# Dock4, Dedicator of cytokinesis protein 4 in Rattus norvegicus [A0A8I5ZNR8]

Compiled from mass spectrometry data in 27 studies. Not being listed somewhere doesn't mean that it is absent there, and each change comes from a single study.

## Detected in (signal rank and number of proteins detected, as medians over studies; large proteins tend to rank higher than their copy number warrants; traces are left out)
- hippocampus  no. 1200 of 5200 (6 studies, 570 to 2200)
- cultured neuronal cells  no. 1500 of 6300 (1 study)
- frontal cortex  no. 1700 of 5800 (2 studies, 900 to 2500)
- spinal cord  no. 2500 of 6700 (2 studies, 2000 to 3000)
- nucleus accumbens  no. 2500 of 5900 (2 studies, 2000 to 2900)
- lung  no. 3000 of 7600 (2 studies, 2600 to 3400)
- cerebral cortex  no. 2300 of 3900 (1 study)
- medial prefrontal cortex  no. 2400 of 4500 (1 study)
- neurointermediate lobe of pituitary  no. 3200 of 7300 (2 studies, 2200 to 4200)
- medial amygdala  no. 2500 of 4500 (1 study)
- cerebellum molecular layer  no. 2700 of 5100 (1 study)
- cerebellar white matter  no. 2700 of 4900 (1 study)
- glomerulus  no. 3400 of 6200 (1 study)
- cortical neurons  no. 3000 of 4700 (1 study)
- INS-1E cells  no. 4500 of 10000 (1 study)
- heart  no. 4100 of 6700 (1 study)
- kidney tubules  no. 4100 of 5900 (1 study)
- NR8383 cells  no. 4200 of 6000 (1 study)

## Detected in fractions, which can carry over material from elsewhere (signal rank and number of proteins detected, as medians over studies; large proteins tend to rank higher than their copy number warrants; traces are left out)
- frontal cortex, synaptosomes  no. 770 of 6700 (1 study)
- L6 myoblasts, membranes  no. 1800 of 6200 (1 study)

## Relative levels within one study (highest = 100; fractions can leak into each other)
- fractions of INS-1E cells: cytoplasm 100, whole 45, membranes 33, nucleus 16

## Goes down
- angiotumoroid (tumor cells plus microvascular fragments) vs tumor cell spheroid — angiotumoroids of primary rat breast tumor cells co-cultured with adipose-derived microvascular fragments in low-attachment culture vs spheroids of primary rat breast tumor cells grown in low-attachment culture — 2.5x (n=4)

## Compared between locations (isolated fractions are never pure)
- cytoplasm vs total lysate — Rattus norvegicus INS-1E cells — 1.8x higher (n=3)
- membrane fraction vs total lysate — Rattus norvegicus INS-1E cells — 1.6x lower (n=3)
- nucleus vs total lysate — Rattus norvegicus INS-1E cells — 2.7x lower (n=3)

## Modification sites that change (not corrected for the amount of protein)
- S1721 phosphorylation (M0R6K4): aripiprazole vs untreated — differentiated rat L6 myotubes — 2x higher (n=4)
- S1767 phosphorylation (M0R6K4): thapsigargin vs untreated — differentiated rat L6 myotubes — 3.5x lower (n=4)
- S1769 phosphorylation (M0R6K4): aripiprazole vs untreated — differentiated rat L6 myotubes — 2x lower (n=4)